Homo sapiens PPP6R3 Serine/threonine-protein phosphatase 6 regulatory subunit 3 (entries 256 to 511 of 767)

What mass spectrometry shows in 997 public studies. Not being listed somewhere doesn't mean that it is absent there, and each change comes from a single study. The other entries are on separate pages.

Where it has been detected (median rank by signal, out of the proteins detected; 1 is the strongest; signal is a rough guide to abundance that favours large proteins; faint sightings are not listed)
liver sinusoidal endothelial cells | #1900 of 6800 (1 study)
HPAF-II cells | #1400 of 3800 (2 studies, 1400 to 1500)
bronchial epithelial cells (Homo sapiens with Severe acute respiratory syndrome-related coronavirus) | #1700 of 5400 (1 study)
NCM460 cells | #860 of 1300 (1 study)
UPMM3 cells | #1300 of 3200 (1 study)
SNU-387 cells | #1900 of 6300 (2 studies, 1700 to 2000)
Caki-1 cells | #1400 of 3400 (1 study)
low-density neutrophils | #1300 of 3200 (1 study)
AC16 cells | #1900 of 6500 (2 studies, 1800 to 2000)
KM12 cells | #1900 of 6700 (1 study)
iPSC-derived cardiomyocytes | #1900 of 6200 (5 studies, 1300 to 2900)
EGI-1 cells | #1800 of 5800 (1 study)
HEK293 cells | #1900 of 6400 (41 studies, middle half 1600 to 2400)
renal proximal tubular epithelial cells | #2100 of 7500 (1 study)
NCI-H660 cells | #2300 of 9500 (1 study)
colon mucosa | #1700 of 4900 (1 study)
HFFF2 cells | #2000 of 6700 (1 study)
cardiac endothelial cells | #2200 of 8400 (1 study)
head and neck squamous cell carcinoma tumor | #2300 of 9200 (1 study)
HMC3 cells | #2200 of 8100 (2 studies, 1500 to 2800)
iPSC-derived cortical neurons | #1800 of 5500 (2 studies, 1300 to 2300)
Calu-3 cells (Homo sapiens with Severe acute respiratory syndrome coronavirus 2) | #2100 of 7400 (4 studies, 1200 to 2600)
lung microvascular endothelial cells | #1600 of 4600 (1 study)
CaOV3 cells | #1700 of 5000 (1 study)
MRC-5 cells (Homo sapiens with Simian adenovirus Y25 with Severe acute respiratory syndrome coronavirus 2) | #1900 of 5900 (1 study)
EA.hy926 cells | #2200 of 7900 (2 studies, 2100 to 2200)
kidney endothelial cells | #2200 of 8500 (1 study)
NBL-S cells | #1500 of 3900 (1 study)
SeAx cells | #1400 of 3500 (1 study)
mesenchymal stem cells | #1900 of 6300 (3 studies, 1900 to 2000)
ES-2 cells | #1700 of 4800 (1 study)
293T cells | #1800 of 5400 (2 studies, 1700 to 1900)
BxPC-3 cells | #1400 of 3300 (3 studies, 1000 to 1400)
TIG-3 cells | #2000 of 6700 (1 study)
heart left ventricle | #2000 of 6800 (2 studies, 1900 to 2200)
iPSC-derived neurons | #2000 of 6800 (6 studies, 1200 to 2600)
CD8+ T cells | #1300 of 2900 (1 study)
MIA PaCa-2 cells | #1900 of 6100 (8 studies, middle half 1400 to 2700)
HSB-2 cells | #1400 of 3300 (1 study)
THP-1 cells | #1900 of 5900 (13 studies, middle half 1400 to 2600)
143B cells | #1700 of 4500 (1 study)
cholangiocytes | #2200 of 7500 (1 study)
SEM cells | #2200 of 8100 (1 study)
brain endothelial cells | #2300 of 8500 (1 study)
WaGa cells (Homo sapiens with Merkel cell polyomavirus) | #1600 of 4200 (1 study)
intestinal epithelial cell monolayers | #1800 of 5500 (1 study)
UPMM2 cells | #1400 of 3000 (1 study)
prostate tumor orthograft (Homo sapiens with Mus musculus) | #1400 of 3000 (1 study)
tumor pericytes | #1900 of 5600 (1 study)
cortical organoids | #1800 of 4900 (4 studies, 1200 to 2800)
THP-1 macrophages | #1900 of 5500 (7 studies, 1200 to 3800)
KARPAS-45 cells | #1500 of 3400 (1 study)
enteroids | #2000 of 6300 (1 study)
neural progenitor cells | #1900 of 5700 (5 studies, 950 to 2300)
lung endothelial cells | #2300 of 8500 (1 study)
H292 cells | #1000 of 1700 (1 study)
NCI-H1650 cells | #1500 of 3300 (1 study)
ARPE-19 cells | #2100 of 6600 (2 studies, 1700 to 2400)
hESC-derived organoids | #2100 of 7200 (1 study)
WPMY-1 cells | #1400 of 3100 (1 study)
activated CD4+ T cells | #1500 of 3400 (1 study)
NCI-H838 cells | #1400 of 3100 (1 study)
LN-229 cells | #1100 of 2000 (2 studies, 640 to 1600)
neuroblastoma cells | #1600 of 3800 (1 study)
Flp-In T-REx 293 cells | #2300 of 8300 (1 study)
induced neurons | #2200 of 7600 (3 studies, 1200 to 2700)
A549-ACE2 cells (Homo sapiens with Severe acute respiratory syndrome-related coronavirus) | #1900 of 5700 (1 study)
BLM cells | #2300 of 7700 (1 study)
fibroblasts (Homo sapiens with Human betaherpesvirus 5) | #2100 of 6900 (1 study)
SGBS preadipocytes | #1300 of 2600 (1 study)
Huh1 cells | #2000 of 5900 (2 studies, 1000 to 2900)
PSN1 cells | #2500 of 8900 (1 study)
HPNE cells | #1800 of 4900 (1 study)
A549 cells | #2100 of 6300 (23 studies, middle half 1500 to 2500)
H9 embryonic stem cells | #1800 of 4600 (1 study)
iPS cells | #1600 of 3800 (4 studies, 1200 to 2100)
neural stem cells | #2400 of 8400 (2 studies, 2300 to 2500)
luminal progenitor cells | #2000 of 5800 (1 study)
ECRF24 cells | #1500 of 3300 (1 study)
glioblastoma cells | #2200 of 6800 (4 studies, 2000 to 2800)
Huh7 cells (Homo sapiens with Severe acute respiratory syndrome coronavirus 2) | #2000 of 5900 (2 studies, 2000 to 2100)
OKF6/TERT1 cells | #1700 of 4100 (1 study)
aortic endothelial cells | #2500 of 8600 (1 study)
LS174T cells | #1800 of 4700 (2 studies, 1300 to 2300)
jejunal enteroids | #2200 of 6700 (1 study)
colon organoids | #2000 of 5400 (2 studies, 1000 to 2900)
CD34+ hematopoietic stem/progenitor cells | #2200 of 7000 (1 study)
A549 cells (Homo sapiens with Influenza A virus) | #2200 of 7100 (4 studies, 1400 to 3400)
SiHa cells (Homo sapiens with Human papillomavirus type 16) | #1700 of 3900 (1 study)
prostate cancer cells | #2500 of 8400 (2 studies, 2200 to 2700)
ACHN cells | #1600 of 3400 (1 study)
HaCaT cells | #1900 of 4900 (6 studies, 900 to 2500)
hepatic stellate cells | #2200 of 6400 (1 study)
MCF10A cells | #2200 of 6400 (6 studies, 820 to 2800)
pluripotent stem cells | #2000 of 5600 (1 study)
SU.86.86 cells | #2400 of 7900 (1 study)
ERα-CALUX cells | #1900 of 4700 (1 study)
HPDE cells | #1400 of 2500 (1 study)
liver endothelial cells | #2500 of 8400 (1 study)
induced regulatory T cells | #1600 of 3500 (1 study)
iPSC-derived midbrain progenitor cells | #2200 of 6700 (1 study)
RPE1 cells | #1800 of 4600 (3 studies, 1200 to 3000)
SUIT-2.028 cells | #1100 of 1700 (1 study)
SUP-T1 cells | #1500 of 3100 (1 study)
interventricular septum | #2000 of 5400 (1 study)
metastatic pancreatic ductal adenocarcinoma tumor | #2300 of 7000 (1 study)
MM.1S cells | #2100 of 5600 (8 studies, middle half 1700 to 2400)
KYSE-270 cells | #2500 of 8300 (1 study)
LUHMES cells | #1900 of 4700 (2 studies, 1800 to 1900)
NUGC cells | #1300 of 2200 (1 study)
PANC-1 and stellate cell co-culture | #1300 of 2200 (1 study)
Ewing sarcoma cells | #2300 of 7300 (1 study)
iPSC-derived microglia | #2200 of 6700 (2 studies, 1700 to 2800)
OVCAR-3 cells | #2600 of 8700 (2 studies, 2100 to 3000)
MV4-11 cells | #2300 of 6700 (5 studies, 1200 to 3600)
SK-OV-3 cells | #1800 of 4400 (4 studies, 770 to 3100)
BE(2)-C cells | #2000 of 5400 (2 studies, 1900 to 2200)
Patu-T cells | #1400 of 2800 (1 study)
blood outgrowth endothelial cells | #2500 of 8300 (1 study)
mobilized peripheral blood CD34+ cells | #2500 of 8300 (1 study)
lung | #2300 of 6700 (4 studies, 2300 to 3300)
H1299 cells | #2400 of 7500 (2 studies, 2300 to 2500)
PeTa cells | #1700 of 3700 (1 study)
SW48 cells | #1600 of 3400 (1 study)
22Rv1 cells | #2200 of 6000 (5 studies, 1400 to 3100)
HPB-ALL cells | #1600 of 3200 (1 study)
OV81.2 cells | #2400 of 7200 (1 study)
LOUCY cells | #1700 of 3600 (1 study)
pancreatic islets | #1900 of 4700 (3 studies, 1600 to 2800)
naive T cells | #2100 of 5400 (1 study)
RPTEC/TERT1 cells | #1600 of 3300 (2 studies, 1600 to 1700)
KMS-34 cells | #1900 of 4700 (1 study)
A375 cells | #2200 of 6000 (12 studies, middle half 1800 to 2800)
neuroepithelial stem cells | #1600 of 3200 (1 study)
CFPAC-1 cells | #1400 of 2300 (1 study)
KURAMOCHI cells | #2000 of 5100 (1 study)
MRC-5 cells | #2000 of 4700 (2 studies, 1800 to 2200)
MAST109 cells | #2700 of 8700 (1 study)
breast tumor | #2000 of 5000 (2 studies, 2000 to 2100)
bone marrow mesenchymal stem cells | #2200 of 5500 (2 studies, 2100 to 2200)
NCI-H23 cells | #2100 of 5400 (2 studies, 1200 to 3000)
acute myeloid leukemia cells | #1900 of 4300 (1 study)
Calu-3 cells | #2500 of 7400 (2 studies, 2400 to 2700)
HaCaT cells (Homo sapiens with Human alphaherpesvirus 1) | #2200 of 5800 (1 study)
SK-MEL-147 cells | #2600 of 8000 (1 study)
hematopoietic stem cells | #1700 of 3500 (1 study)
gastric cancer cell lines | #2600 of 7500 (1 study)
PC-3 and PC-3M cells | #1500 of 2600 (1 study)
leukemic stem/progenitor cells | #2600 of 7800 (1 study)
endothelial colony forming cells | #2700 of 8300 (1 study)
memory T cells | #2200 of 5500 (1 study)
H1792 cells | #1600 of 2900 (1 study)
BJ fibroblasts | #1500 of 2500 (1 study)
NCI-H2030 cells | #2200 of 5600 (2 studies, 1600 to 2900)
ABC-1 cells | #1700 of 3300 (1 study)
NT2-D1 cells | #2100 of 4800 (1 study)
meibomian gland carcinoma cells | #1800 of 3800 (1 study)
white matter | #2500 of 6900 (1 study)
DAOY cells | #2300 of 5900 (2 studies, 2100 to 2500)
peripheral blood leukocytes | #1900 of 4100 (1 study)
AC16 cells (Homo sapiens with Severe acute respiratory syndrome coronavirus 2) | #2000 of 4400 (1 study)
cerebral organoids | #2400 of 6500 (6 studies, 1600 to 3400)
bronchial epithelial cells | #2000 of 4600 (2 studies, 1500 to 2500)
Mast97 cells | #2800 of 8700 (1 study)
Ishikawa cells | #2200 of 5400 (2 studies, 1800 to 2700)
MDA-MB-415 cells | #1900 of 4000 (1 study)
high-grade glioma | #2100 of 4600 (1 study)
HK-2 cells (Homo sapiens with Severe acute respiratory syndrome coronavirus 2) | #2000 of 4300 (1 study)
KM12C cells | #2500 of 6800 (1 study)
RPMI-8226 cells | #2400 of 6200 (2 studies, 1600 to 3200)
colon | #2000 of 4400 (6 studies, 770 to 3100)
A-498 cells | #2300 of 5300 (2 studies, 2000 to 2500)
bone marrow plasma cells | #2200 of 4900 (2 studies, 2000 to 2300)
MEG-01 cells | #2600 of 7300 (2 studies, 2500 to 2800)
BT40 cells | #2100 of 4600 (1 study)
HUVEC | #2500 of 6500 (5 studies, 1800 to 3500)
pancreatic duct-like organoids | #2200 of 5200 (2 studies, 1800 to 2600)
HepG2 cells | #2500 of 6400 (18 studies, middle half 1800 to 3200)
neutrophils | #1800 of 3200 (3 studies, 1600 to 1900)
glioblastoma stem cells | #1800 of 3400 (1 study)
MKN cells | #1500 of 2200 (1 study)
OVSAHO cells | #2200 of 5000 (1 study)
SK-N-BE(2)-C cells | #2100 of 4700 (1 study)
dental pulp stem cells | #2100 of 4400 (1 study)
skin fibroblasts | #2100 of 4300 (6 studies, 1300 to 5500)
pelvis | #2300 of 5400 (1 study)
CD4+ T cells | #2800 of 7700 (2 studies, 1900 to 3600)
A375R cells | #2400 of 5600 (1 study)
UMRC-2 cells | #1500 of 2400 (1 study)
trophectoderm-like cells | #2900 of 8600 (1 study)
CD4+CCR6+ T cells | #2200 of 5000 (1 study)
limbal epithelial stem cells | #2000 of 4100 (1 study)
dermal lymphatic endothelial cells | #2200 of 4600 (1 study)
medulloblastoma | #2800 of 7700 (2 studies, 2300 to 3300)
LNCaP AI cells | #2600 of 6700 (1 study)
MelJuSo cells | #2300 of 5000 (2 studies, 2200 to 2400)
skin mast cells | #1700 of 2900 (1 study)
liver metastasis | #2700 of 7000 (1 study)
articular chondrocytes | #2700 of 7200 (1 study)
SK-MEL-239 cells | #2200 of 4700 (1 study)
451Lu cells | #2000 of 4000 (1 study)
HMy2.C1R cells | #2800 of 7700 (1 study)
pericytes (Homo sapiens with Human immunodeficiency virus 1 with Severe acute respiratory syndrome coronavirus 2) | #2600 of 6500 (1 study)
podocytes | #1700 of 2700 (2 studies, 1400 to 1900)
AML cells | #2500 of 5800 (4 studies, 2000 to 2900)
RD cells | #2800 of 7700 (2 studies, 2600 to 3100)
JHOC-5 cells | #2700 of 6900 (2 studies, 1900 to 3500)
mature monocyte-derived dendritic cells (Homo sapiens with human herpesvirus 2) | #2000 of 3800 (1 study)
thymus | #1800 of 3100 (1 study)
pericytes (Homo sapiens with Severe acute respiratory syndrome coronavirus 2) | #2600 of 6500 (1 study)
AGS cells | #2600 of 6400 (2 studies, 1800 to 3400)
skin-derived mast cells | #2100 of 4100 (1 study)
SK-HEP-1 cells | #2000 of 3600 (1 study)
2102Ep cells | #1900 of 3200 (1 study)
HFF-1 cells | #2400 of 5400 (3 studies, 1500 to 3300)
SW1463 cells | #3000 of 8600 (1 study)
iPSC-derived macrophages | #2400 of 5300 (3 studies, 1700 to 3700)
C1R cells | #1600 of 2200 (1 study)
HCC1937 cells | #2100 of 4100 (1 study)
skin | #1900 of 3400 (5 studies, 1500 to 2300)
A431 cells | #2900 of 7900 (3 studies, 2800 to 3300)
U1 cells (Homo sapiens with Human immunodeficiency virus 1) | #2700 of 6400 (1 study)
low-grade serous ovarian carcinoma cell lines | #2400 of 5500 (1 study)
imBMEP-A cells | #2000 of 3500 (1 study)
UPMD2 cells | #1900 of 3200 (1 study)
BT-20 cells | #2600 of 6000 (2 studies, 2400 to 2700)
pancreatic β-like cell spheroids | #1600 of 2400 (1 study)
mature monocyte-derived dendritic cells | #2100 of 3800 (1 study)
monocyte-derived mature dendritic cells (Homo sapiens with Human alphaherpesvirus 2) | #2100 of 3900 (1 study)
KGN cells | #2100 of 4100 (3 studies, 2100 to 2400)
SCC61 cells | #1900 of 3300 (1 study)
KCNR cells | #3100 of 8700 (1 study)
jejunal mucosa | #2700 of 6400 (1 study)
colon cancer cells | #2600 of 6100 (1 study)
endothelial cells | #2200 of 4300 (1 study)
monocyte-derived macrophages | #2600 of 5800 (4 studies, 2300 to 4000)
colon goblet cells | #2800 of 6800 (1 study)
HLE-B3 cells | #2300 of 4600 (1 study)
T cells | #2100 of 4000 (5 studies, 1800 to 2400)
exocrine pancreas | #2600 of 5800 (2 studies, 2500 to 2600)
HGEK-16 gingival keratinocytes (Homo sapiens with Aggregatibacter aphrophilus with Aggregatibacter actinomycetemcomitans) | #1900 of 3300 (1 study)
MFM223 and MDA-MB-231 cells | #2800 of 6900 (1 study)
BJ-5ta cells | #2700 of 6400 (1 study)
Huh7 xenograft tumor (Homo sapiens with Mus musculus) | #2300 of 4400 (1 study)
monocyte-derived mature dendritic cells | #2100 of 3900 (1 study)
granulosa cells | #2400 of 5200 (2 studies, 2100 to 2800)
Huh-7 Lunet cells | #1800 of 2700 (1 study)
SKOV3-IP1 cells | #2700 of 6300 (1 study)
NLF cells | #2100 of 3600 (1 study)
HFF-1 cells (Homo sapiens with Monkeypox virus) | #1900 of 3000 (1 study)
OMM2.5 cells | #2000 of 3400 (1 study)
Caki-2 cells | #2000 of 3300 (1 study)
Hs 578T cells | #2600 of 5600 (2 studies, 1300 to 3900)
cancer-associated fibroblasts | #2900 of 6700 (2 studies, 1900 to 3900)
tumor | #2800 of 6200 (1 study)
KM12SM cells | #2900 of 6700 (1 study)